ykuN, Probable flavodoxin 1 in Bacillus subtilis [O34737]

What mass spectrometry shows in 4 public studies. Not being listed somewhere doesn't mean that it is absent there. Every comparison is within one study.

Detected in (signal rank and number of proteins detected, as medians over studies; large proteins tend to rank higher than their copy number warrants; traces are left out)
• cultured cells: #990 of 1700 (2 studies, 920 to 1100)
• pellicle biofilm: #1300 of 2500 (1 study)

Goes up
• Bacillus subtilis strain 168 (KM0) cells grown in mineral salt medium | 75 g/L surfactin (10 min) vs untreated | 1.9× (n=3)
• Bacillus subtilis PY79 wild-type cells | 3% ethanol (60 min) vs untreated | 2× (n=3)
• pellicle biofilm of Bacillus subtilis NCIB 3610 | 20 h vs 8 h of biofilm growth | 6.8× (n=3)

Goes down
• Bacillus subtilis PY79 cells with stop codons in rsbRA and rsbS and deletion of other stressosome components | 3% ethanol (60 min) vs untreated, in rsbRA/rsbS stop-codon strain | quantified only in Stop untreated (n=3)